== Myosin IB (MYO1B) in Canis lupus ==

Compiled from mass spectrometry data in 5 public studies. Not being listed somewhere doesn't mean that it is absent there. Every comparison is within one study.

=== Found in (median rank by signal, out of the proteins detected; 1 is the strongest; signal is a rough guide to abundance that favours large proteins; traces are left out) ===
  endothelial colony-forming cells; no. 1400 of 7200 (1 study)
  mammary tumor; no. 1400 of 2000 (1 study)

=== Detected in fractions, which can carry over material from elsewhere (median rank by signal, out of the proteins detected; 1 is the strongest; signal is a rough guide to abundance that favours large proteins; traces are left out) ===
  MDCK cells, extracellular vesicles; no. 16 of 570 (1 study)
  ileum, mucus; no. 230 of 3100 (1 study)
  distal colon, mucus; no. 310 of 3600 (1 study)
  duodenum, mucus; no. 310 of 3300 (1 study)
  proximal colon, mucus; no. 300 of 3200 (1 study)
  jejunum, mucus; no. 320 of 3500 (1 study)
  cecum, mucus; no. 470 of 2700 (1 study)

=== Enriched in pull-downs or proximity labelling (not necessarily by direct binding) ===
  streptavidin pull-downs of APEX2 proximity-labelled proteins from MDCK-II cells | Pals1-APEX2-EGFP (0 min) vs NES-APEX2 control | 2.1x (n=4)